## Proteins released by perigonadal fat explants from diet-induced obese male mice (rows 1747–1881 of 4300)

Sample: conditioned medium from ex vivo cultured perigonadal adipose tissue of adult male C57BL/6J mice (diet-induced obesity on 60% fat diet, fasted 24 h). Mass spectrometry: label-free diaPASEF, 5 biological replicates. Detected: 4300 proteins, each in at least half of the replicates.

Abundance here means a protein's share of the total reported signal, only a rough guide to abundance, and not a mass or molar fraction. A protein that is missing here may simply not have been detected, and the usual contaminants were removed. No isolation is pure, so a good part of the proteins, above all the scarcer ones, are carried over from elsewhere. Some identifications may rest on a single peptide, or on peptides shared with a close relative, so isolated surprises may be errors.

| gene name | abundance (ppm) | known location |
| --- | --- | --- |
| Gpnmb | 63 | cell membrane and melanosome membrane |
| Pir | 63 | nucleus and cytoplasm |
| Rps2 | 63 | cytoplasm and nucleus |
| Inpp1 | 63 |  |
| Parp3 | 63 | nucleus and chromosome |
| Tmem43 | 63 | endoplasmic reticulum and nucleus |
| Bnip1 | 62 | endoplasmic reticulum and mitochondrion |
| Ifnar2 | 62 | cell membrane and secreted |
| Prune1 | 62 | cytoplasm and nucleus |
| Abhd11 | 62 | mitochondrion |
| Cstf3 | 62 | nucleus |
| Cav2 | 62 | nucleus and cytoplasm |
| Ly86 | 62 | secreted and extracellular space |
| Rprd1b | 62 | nucleus |
| Ubl3 | 62 | cell membrane |
| Mov10 | 62 | cytoplasm and p-body |
| Aplp2 | 62 | cell membrane and nucleus |
| Prpsap1 | 62 |  |
| Rbx1 | 62 | cytoplasm and nucleus |
| Snap23 | 62 | cell membrane and synapse |
| Gbp3 | 62 | cytoplasm and perinuclear region |
| Cmc1 | 62 | mitochondrion |
| Dbt | 61 | mitochondrion |
| Acy1 | 61 | cytoplasm |
| Gfer | 61 | mitochondrion |
| Mfge8 | 61 | membrane and secreted |
| Rarres2 | 61 | secreted |
| Apoc3 | 61 | secreted |
| Pgghg | 61 |  |
| Crp | 61 | secreted |
| Fdx1 | 61 | mitochondrion |
| Commd3 | 61 | cytoplasm and nucleus |
| Ddx6 | 61 | cytoplasm and p-body |
| Ap1s1 | 61 | Golgi and cytoplasmic vesicle membrane |
| Casp6 | 61 | cytoplasm and nucleus |
| Eif4ebp1 | 61 | cytoplasm and nucleus |
| Cachd1 | 61 | membrane |
| Eif4e3 | 61 |  |
| Ubxn4 | 61 | endoplasmic reticulum and nucleus |
| Nono | 61 | nucleus and nucleolus |
| Arhgap25 | 61 |  |
| Il1rn | 61 | secreted and cytoplasm |
| Rock1 | 60 | cytoplasm and cytoskeleton |
| Rpl34 | 60 | cytoplasm and cytosol |
| Metap2 | 60 | cytoplasm |
| Mars1 | 60 | cytoplasm and cytosol |
| Angptl4 | 60 | secreted and extracellular space |
| Vps36 | 60 | cytoplasm and endosome |
| Hdhd3 | 60 |  |
| Lcat | 60 | secreted |
| Strn | 60 | cytoplasm and membrane |
| Mtdh | 60 | endoplasmic reticulum and nucleus |
| Fbxo4 | 60 | cytoplasm |
| Ngly1 | 60 | cytoplasm |
| Lancl1 | 59 | cytoplasm and cell membrane |
| Lgals12 | 59 | nucleus |
| Tbl2 | 59 |  |
| Myef2 | 59 | nucleus |
| Endog | 59 | mitochondrion |
| Cirbp | 59 | nucleus and nucleoplasm |
| Dhfr | 59 | mitochondrion and cytoplasm |
| Ranbp3 | 59 | cytoplasm and nucleus |
| Ptx3 | 59 | secreted |
| Bsg | 59 | cell membrane and photoreceptor inner segment |
| Amdhd2 | 59 |  |
| Aldh16a1 | 59 |  |
| Mocs2 | 59 | cytoplasm and cytosol |
| Sec13 | 59 | cytoplasmic vesicle and copii-coated vesicle membrane |
| Sh3bgrl2 | 59 | nucleus |
| Bcat1 | 59 | cytoplasm |
| Cryab | 59 | cytoplasm and cytosol |
| Krt8 | 59 | cytoplasm and nucleus |
| Gys2 | 59 |  |
| Engase | 58 | cytoplasm and cytosol |
| Apoc1 | 58 | secreted |
| Scrn3 | 58 |  |
| Ada | 58 | cell membrane and cell junction |
| Commd9 | 58 | nucleus and cytoplasmic vesicle |
| Agfg1 | 58 | nucleus and cytoplasmic vesicle |
| Ehbp1l1 | 58 | endosome and recycling endosome |
| Tomm22 | 58 | mitochondrion |
| Wasf2 | 58 | cytoplasm and cytoskeleton |
| Rpl32 | 58 | cytoplasm |
| Ddi2 | 58 | cytoplasm and cytosol |
| Hgh1 | 58 |  |
| Ndufa8 | 58 | mitochondrion |
| Clasp2 | 58 | cytoplasm and cytoskeleton |
| Gripap1 | 58 | early endosome membrane and recycling endosome membrane |
| Hykk | 58 | cytoplasm |
| Gpat3 | 58 | endoplasmic reticulum |
| Nrbp1 | 58 | cytoplasm and cell cortex |
| Dhrs7 | 58 | endoplasmic reticulum |
| Dym | 58 | cytoplasm and Golgi |
| Vti1b | 58 | early endosome membrane and late endosome membrane |
| Ppih | 58 | nucleus and cytoplasm |
| Strn3 | 58 | cytoplasm and membrane |
| Ubl4a | 58 | cytoplasm and cytosol |
| Gfpt1 | 57 |  |
| Lrpap1 | 57 | rough endoplasmic reticulum lumen and endoplasmic reticulum |
| Cul4a | 57 |  |
| Snta1 | 57 | cell membrane and sarcolemma |
| Cbx1 | 57 | nucleus |
| Cd55 | 57 | cell membrane |
| Pdcl3 | 57 | cytoplasm and perinuclear region |
| Wdr44 | 57 | cytoplasm and cytosol |
| Commd7 | 57 | cytoplasmic vesicle |
| Gstm4 | 57 | cytoplasm |
| Gnpda2 | 57 | cytoplasm |
| Fhit | 57 | cytoplasm and nucleus |
| Arih2 | 57 | nucleus and cytoplasm |
| Pde3b | 57 | membrane |
| Hgfac | 57 | secreted |
| Magoh/Magohb | 57 | nucleus and cytoplasm |
| Msto1 | 56 | mitochondrion and cytoplasm |
| Tiprl | 56 | cytoplasm |
| Lyn | 56 | cell membrane and nucleus |
| Ruvbl2 | 56 | nucleus and nucleoplasm |
| Ppp2r2d | 56 | cytoplasm |
| Snrnp200 | 56 | nucleus |
| Mmp19 | 56 | cell membrane and secreted |
| Aif1 | 56 | cytoplasm and cytoskeleton |
| Tdrd7 | 56 | cytoplasm |
| Abcf1 | 56 | cytoplasm and nucleus |
| Rufy1 | 56 | early endosome membrane |
| Uck1 | 56 |  |
| Col14a1 | 56 | secreted and extracellular space |
| Nudt9 | 56 | mitochondrion |
| Cmas | 56 | nucleus |
| Col6a2 | 56 | secreted and extracellular space |
| C2 | 56 | secreted and cell surface |
| Prkar2a | 56 | cytoplasm and cell membrane |
| Ptbp3 | 56 |  |
| Akt1 | 55 | cytoplasm and nucleus |
| Ublcp1 | 55 | nucleus |
| Dok2 | 55 |  |